## VAMP7, Vesicle-associated membrane protein 7 in Homo sapiens (entries 1 to 235 of 706)

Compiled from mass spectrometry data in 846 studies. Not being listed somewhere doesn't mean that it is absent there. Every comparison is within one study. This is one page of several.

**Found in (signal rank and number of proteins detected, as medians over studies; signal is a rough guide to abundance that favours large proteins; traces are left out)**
NT2-D1 cells: no. 640 of 4800 (1 study)
IMR-90 cells: no. 870 of 7500 (1 study)
2-cell embryo: no. 800 of 6100 (1 study)
skin-derived mast cells: no. 770 of 4100 (1 study)
blood: no. 700 of 3400 (1 study)
valve interstitial cells: no. 1100 of 7600 (1 study)
proximal tubular epithelial cells: no. 990 of 6400 (1 study)
germinal vesicle oocytes: no. 1100 of 6000 (1 study)
carotid atherosclerotic plaque: no. 1000 of 4400 (1 study)
sputum: no. 780 of 2600 (1 study)
platelets: no. 890 of 3300 (6 studies, 750 to 1800)
BLM cells: no. 1400 of 7700 (1 study)
hepatic stellate cells: no. 1300 of 6400 (1 study)
NCI-H1975 cells: no. 1600 of 7900 (1 study)
SaOS-2 cells: no. 1300 of 5400 (2 studies, 1100 to 1500)
blood platelets: no. 920 of 2600 (4 studies, 490 to 1400)
AML blasts: no. 1400 of 5800 (2 studies, 840 to 1900)
blood neutrophils: no. 1100 of 3900 (8 studies, middle half 1000 to 1200)
GAMG cells: no. 1600 of 7000 (2 studies, 1200 to 1900)
bronchoalveolar lavage fluid: no. 1300 of 4600 (1 study)
CHP-212 cells: no. 840 of 1900 (1 study)
293T cells (Homo sapiens with Severe acute respiratory syndrome coronavirus 2): no. 1700 of 7600 (1 study)
neutrophils: no. 1100 of 3000 (5 studies, 880 to 1500)
QH cells: no. 1200 of 3500 (1 study)
Flp-In T-REx 293 cells: no. 1800 of 8300 (1 study)
iPSC-derived macrophages: no. 1500 of 5300 (3 studies, 1200 to 3400)
osteoblasts: no. 1700 of 7100 (1 study)
N/TERT-1 keratinocytes: no. 1700 of 6900 (1 study)
cultured breast cell line: no. 1700 of 6900 (1 study)
293T cells: no. 1500 of 5400 (2 studies, 1300 to 1700)
MDA-MB-468 cells: no. 1600 of 6200 (4 studies, 1500 to 2100)
microglia: no. 1800 of 7200 (1 study)
OV231 cells: no. 1800 of 7200 (1 study)
low-density neutrophils: no. 1200 of 3200 (1 study)
BxPC-3 cells: no. 1200 of 3400 (2 studies)
Flp-In 293 cells: no. 1900 of 7700 (1 study)
LPS141 cells: no. 1800 of 6600 (1 study)
NCI-H23 cells: no. 1700 of 6100 (2 studies, 1400 to 2000)
peripheral blood AML blasts: no. 1600 of 5500 (1 study)
SK-MEL-147 cells: no. 1900 of 8000 (1 study)
leukemic stem/progenitor cells: no. 2000 of 7800 (1 study)
MDA-MB-415 cells: no. 1400 of 4000 (1 study)
bladder cancer cell lines: no. 1600 of 4900 (1 study)
Huh7 cells (Homo sapiens with Severe acute respiratory syndrome coronavirus 2): no. 2000 of 7600 (1 study)
myospheres: no. 1100 of 2500 (1 study)
A549-hACE2 cells: no. 1900 of 6700 (1 study)
JHOC-5 cells: no. 1900 of 6900 (2 studies, 1600 to 2100)
LN-18 cells: no. 1100 of 2300 (1 study)
peripheral blood leukemia cells: no. 1700 of 5600 (3 studies, 1600 to 1800)
A549-hACE2 cells (Homo sapiens with Severe acute respiratory syndrome coronavirus 2): no. 1900 of 6700 (1 study)
HEK293 Flp-In cells: no. 2100 of 8400 (1 study)
melanoma: no. 2000 of 7300 (3 studies, 1100 to 3300)
K029A cells: no. 1900 of 6600 (1 study)
BT-20 cells: no. 1800 of 6000 (2 studies, 1300 to 2400)
MFM223 and MDA-MB-231 cells: no. 2000 of 6900 (1 study)
cultured adipocytes: no. 1800 of 6000 (1 study)
T-ALL cells: no. 2000 of 7500 (1 study)
glioblastoma primary cells: no. 1300 of 3200 (1 study)
adipocytes: no. 1300 of 3000 (1 study)
organotypic epidermis: no. 1900 of 6700 (1 study)
placenta barrier model: no. 2000 of 7000 (1 study)
T24 cells: no. 1800 of 5700 (3 studies, 1400 to 2400)
3D bone model: no. 1400 of 3300 (1 study)
iPSC-derived microglia: no. 1700 of 4800 (4 studies, 1300 to 1900)
PEO1 cells: no. 1900 of 6300 (1 study)
skin mast cells: no. 1300 of 2900 (1 study)
intrahepatic cholangiocarcinoma cell lines: no. 1300 of 2700 (1 study)
low-grade serous ovarian cancer cells: no. 1400 of 3400 (1 study)
Panc-1 cells: no. 1900 of 6200 (6 studies, 1300 to 3500)
epidermal keratinocytes: no. 1400 of 3400 (2 studies, 890 to 2000)
DKFZ-BT66 cells: no. 1900 of 5700 (1 study)
vertebra: no. 1900 of 5700 (1 study)
vertebra bone marrow: no. 1800 of 5400 (1 study)
BT-549 cells: no. 1900 of 5900 (4 studies, 570 to 3100)
HT-29 cells: no. 2100 of 7100 (6 studies, 1400 to 4700)
adipose tissue mast cells: no. 1400 of 3000 (1 study)
K562 cells: no. 1900 of 5900 (21 studies, middle half 1500 to 2500)
MV4-11 cells: no. 1900 of 6000 (5 studies, 1500 to 3200)
A549 cells (Homo sapiens with Influenza A virus): no. 2300 of 8600 (3 studies, 1300 to 2600)
THP-1 macrophages: no. 1800 of 4900 (7 studies, 1200 to 4100)
U1 cells (Homo sapiens with Human immunodeficiency virus 1): no. 2000 of 6400 (1 study)
CaOV3 cells: no. 1800 of 5000 (1 study)
oocytes: no. 1100 of 1900 (1 study)
DKFZ-BT40 cells: no. 1900 of 5600 (1 study)
astrocytes (Homo sapiens with Human immunodeficiency virus 1 with Severe acute respiratory syndrome coronavirus 2): no. 1900 of 5600 (1 study)
ABC-1 cells: no. 1500 of 3300 (1 study)
monocyte-derived macrophages: no. 1900 of 5700 (7 studies, 1500 to 2700)
H4 cells: no. 1800 of 5100 (1 study)
ES-2 cells: no. 1800 of 4800 (1 study)
SK-OV-3 cells: no. 1800 of 4900 (2 studies)
AC16 cells: no. 2100 of 6500 (2 studies, 1900 to 2300)
OMM2.5 cells: no. 1500 of 3400 (1 study)
astrocytes (Homo sapiens with Severe acute respiratory syndrome coronavirus 2): no. 2000 of 5600 (1 study)
skull: no. 1700 of 4200 (2 studies, 1300 to 2100)
T-REx-293 cells: no. 2200 of 7100 (2 studies, 2000 to 2400)
HEK293T cells (Homo sapiens with Severe acute respiratory syndrome coronavirus 2): no. 1900 of 5200 (1 study)
HaCaT cells: no. 2400 of 8400 (3 studies, 1400 to 3500)
astrocytes: no. 1800 of 4800 (2 studies, 1600 to 2000)
LS1034 cells: no. 2400 of 7900 (1 study)
coronary artery smooth muscle cells: no. 1600 of 3600 (2 studies, 1100 to 2100)
mobilized peripheral blood CD34+ cells: no. 2400 of 8300 (1 study)
bone marrow mesenchymal stem cells: no. 2200 of 7100 (1 study)
cardiac endothelial cells: no. 2400 of 8400 (1 study)
dermal fibroblasts: no. 2000 of 5700 (9 studies, middle half 1700 to 3000)
hepatocyte-like cells: no. 1500 of 3300 (1 study)
MAST109 cells: no. 2500 of 8700 (1 study)
H1299 cells: no. 2400 of 7500 (2 studies)
mature monocyte-derived dendritic cells (Homo sapiens with human herpesvirus 1): no. 1700 of 3800 (1 study)
OVCAR-3 cells: no. 2600 of 8700 (2 studies, 1800 to 3300)
iPSC-derived endothelial cells: no. 2300 of 6700 (1 study)
U937 cells: no. 2000 of 5400 (6 studies, 1400 to 2800)
iPSC-derived dopaminergic neurons: no. 2600 of 8800 (1 study)
monocyte-derived mature dendritic cells (Homo sapiens with Human alphaherpesvirus 1): no. 1700 of 3900 (1 study)
Calu-3 cells: no. 2400 of 7400 (2 studies, 1800 to 3000)
skin fibroblasts: no. 1900 of 4400 (5 studies, 1500 to 2600)
jejunal enteroids: no. 2300 of 6700 (1 study)
monocyte-derived mature dendritic cells (Homo sapiens with Human alphaherpesvirus 2): no. 1700 of 3900 (1 study)
liver endothelial cells: no. 2600 of 8400 (1 study)
AML cells: no. 2100 of 5800 (4 studies, 1400 to 2400)
peripheral blood mononuclear cells: no. 2200 of 6100 (4 studies, 1100 to 2700)
monocyte-derived mature dendritic cells: no. 1700 of 3900 (1 study)
CD4+ CAR-T cells: no. 2000 of 5100 (1 study)
cultured cancer cells: no. 2600 of 8300 (1 study)
HEK293T cells: no. 2100 of 5800 (34 studies, middle half 1800 to 2500)
blood outgrowth endothelial cells: no. 2600 of 8300 (1 study)
CD8+ CAR-T cells: no. 2300 of 6400 (1 study)
MEG-01 cells: no. 2400 of 7300 (2 studies, 2200 to 2600)
Hs 578T cells: no. 2200 of 5800 (1 study)
ARPE-19 cells: no. 2300 of 6600 (2 studies, 2000 to 2600)
A431 cells: no. 2200 of 6200 (4 studies, 1600 to 2700)
THP-1 cells: no. 2200 of 5900 (12 studies, middle half 1900 to 2600)
Huh1 cells: no. 2200 of 5900 (2 studies, 2100 to 2300)
SK-MEL-2 cells: no. 2300 of 6600 (1 study)
LX-2 cells: no. 2500 of 7300 (2 studies, 2400 to 2600)
OV81.2 cells: no. 2400 of 7200 (1 study)
A375R cells: no. 2200 of 5600 (1 study)
COR-L24 cells: no. 2700 of 8500 (1 study)
WM239A cells: no. 2500 of 7200 (1 study)
Tig120 fibroblasts: no. 1700 of 3500 (1 study)
dermal microvascular endothelial cells: no. 2400 of 6700 (2 studies, 2100 to 2700)
PC-3 cells: no. 2300 of 6400 (9 studies, middle half 1900 to 2500)
pelvis: no. 2200 of 5400 (1 study)
osteosarcoma cells: no. 2500 of 7100 (1 study)
aortic endothelial cells: no. 2300 of 6100 (2 studies, 2100 to 2600)
HEK293 cells: no. 2400 of 6700 (36 studies, middle half 1700 to 2900)
gastric cancer cell lines: no. 2600 of 7500 (1 study)
KCNR cells: no. 2800 of 8700 (1 study)
SK-HEP-1 cells: no. 1800 of 3600 (1 study)
amniotic fluid cells: no. 1600 of 2700 (1 study)
trophectoderm-like cells: no. 2800 of 8600 (1 study)
ERα-CALUX cells: no. 2100 of 4700 (1 study)
brain endothelial cells: no. 2800 of 8500 (1 study)
glioblastoma stem cells: no. 1600 of 2900 (2 studies, 1200 to 2000)
MOLM-13 cells: no. 2600 of 7600 (2 studies, 2300 to 3000)
macrophages: no. 1800 of 3600 (2 studies, 1800 to 1900)
kidney tubular epithelial cells: no. 2900 of 9200 (1 study)
HT-1080 cells: no. 2100 of 5000 (5 studies, 1700 to 2500)
giant cell tumor of bone cells: no. 2500 of 7000 (1 study)
H441 cells: no. 2700 of 7700 (2 studies, 2400 to 3000)
lung: no. 2600 of 7300 (4 studies, 1900 to 4400)
hepatocytes: no. 2200 of 5200 (2 studies, 2000 to 2400)
Caki-1 cells: no. 1800 of 3400 (1 study)
HMy2.C1R cells: no. 2700 of 7700 (1 study)
U2OS cells: no. 2300 of 5900 (16 studies, middle half 1900 to 3100)
CD34+ bone marrow cells: no. 2000 of 4100 (1 study)
kidney endothelial cells: no. 2800 of 8500 (1 study)
A375 cells: no. 2400 of 6100 (11 studies, middle half 2200 to 3000)
U251 cells: no. 2300 of 5400 (3 studies, 1700 to 2500)
peripheral blood leukocytes: no. 2000 of 4100 (1 study)
OMM2.3 cells: no. 1800 of 3300 (1 study)
mature monocyte-derived dendritic cells (Homo sapiens with human herpesvirus 2): no. 1900 of 3800 (1 study)
differentiated neural progenitor cells: no. 2400 of 5900 (1 study)
SNU-387 cells: no. 2500 of 6300 (2 studies, 2300 to 2600)
DLD-1 cells: no. 2700 of 7800 (4 studies, 2300 to 3000)
skin organoid epidermis: no. 2600 of 7100 (1 study)
OECM-1 cells: no. 2500 of 6700 (1 study)
occipital artery: no. 2000 of 4200 (1 study)
skeletal muscle fibers: no. 1500 of 2400 (1 study)
Calu-3 cells (Homo sapiens with Severe acute respiratory syndrome coronavirus 2): no. 2700 of 7400 (3 studies, 2100 to 3000)
HEK293A cells: no. 2100 of 4400 (1 study)
Ishikawa cells: no. 2300 of 5400 (2 studies, 2000 to 2600)
lung tumor: no. 2600 of 6800 (2 studies, 2400 to 2900)
UM-UC-3 cells: no. 2000 of 4100 (2 studies, 1600 to 2500)
skin: no. 2200 of 4700 (2 studies, 2000 to 2300)
Mono-Mac-6 cells: no. 2500 of 6000 (1 study)
glioblastoma cells: no. 2600 of 6800 (4 studies, 1800 to 3700)
LNCaP AI cells: no. 2600 of 6700 (1 study)
limbal epithelial stem cells: no. 2000 of 4100 (1 study)
pelvis bone marrow: no. 2400 of 5500 (1 study)
lung endothelial cells: no. 2900 of 8500 (1 study)
mature monocyte-derived dendritic cells: no. 2000 of 3800 (1 study)
intermediate monocytes: no. 2000 of 4100 (1 study)
Mast97 cells: no. 3000 of 8700 (1 study)
GP2d cells: no. 2500 of 6200 (1 study)
MCF7 cells: no. 2600 of 6400 (19 studies, middle half 2300 to 3300)
prostate cancer cells: no. 2900 of 8400 (2 studies, 2400 to 3500)
acute myeloid leukemia cells: no. 2100 of 4300 (1 study)
A549 cells (Homo sapiens with Influenza B virus): no. 2400 of 5300 (1 study)
SK-MEL-28 cells: no. 3400 of 11000 (1 study)
MM6 cells: no. 2500 of 5900 (1 study)
A673 cells: no. 2600 of 6300 (1 study)
T47D cells: no. 2200 of 4700 (6 studies, 1600 to 3900)
A-498 cells: no. 2400 of 5300 (2 studies, 1800 to 3000)
HFFF-TERT fibroblasts (Homo sapiens with human cytomegalovirus): no. 2500 of 5800 (1 study)
HAP1 cells: no. 2800 of 7100 (10 studies, middle half 2100 to 3000)
skin tumor: no. 2600 of 6500 (1 study)
LNCaP cells: no. 2600 of 6100 (6 studies, 2000 to 3200)
NIH:OVCAR-3 cells: no. 2300 of 4900 (1 study)
temporal cortex: no. 2300 of 4800 (2 studies, 2100 to 2500)
NUGC-4 cells: no. 1600 of 2300 (1 study)
granulosa cells: no. 1900 of 3400 (1 study)
HFF-1 cells: no. 2400 of 5400 (3 studies, 1200 to 2700)
H460 cells: no. 2700 of 6500 (1 study)
liver sinusoidal endothelial cells: no. 2800 of 6800 (1 study)
SNU-C5 cells (Homo sapiens with Escherichia coli): no. 3200 of 9100 (1 study)
SW620 cells: no. 2800 of 6800 (3 studies, 2700 to 3600)
SH-SY5Y cells: no. 2900 of 7500 (13 studies, middle half 2400 to 3100)
Ewing sarcoma cells: no. 2900 of 7300 (1 study)
glioma stem cells: no. 3100 of 8500 (2 studies, 1400 to 4800)
IMR-32 cells: no. 1900 of 3200 (1 study)
pancreatic cancer cells: no. 2600 of 5900 (2 studies, 2000 to 3200)
HPNE cells: no. 2400 of 4900 (1 study)
monocytes (Homo sapiens with Zika virus): no. 1800 of 2800 (1 study)
KYSE-270 cells: no. 3100 of 8300 (1 study)
HMC3 cells: no. 3100 of 8100 (2 studies, 2900 to 3200)
OCI-AML2 cells: no. 2500 of 5200 (2 studies, 1800 to 3100)
EA.hy926 cells: no. 3000 of 7900 (2 studies, 2500 to 3500)
ovarian clear cell carcinoma cells: no. 2700 of 6100 (1 study)
A1847 cells: no. 2300 of 4400 (1 study)
bone marrow mesenchymal stromal cells: no. 2400 of 4800 (2 studies, 1500 to 3300)
HFE145 cells: no. 1700 of 2400 (1 study)
skeletal muscle myotubes: no. 2000 of 3400 (2 studies)
cholangiocytes: no. 3000 of 7500 (1 study)
cancer-associated fibroblasts: no. 2800 of 6700 (2 studies, 2100 to 3500)
QBI-293 cells: no. 2900 of 7000 (1 study)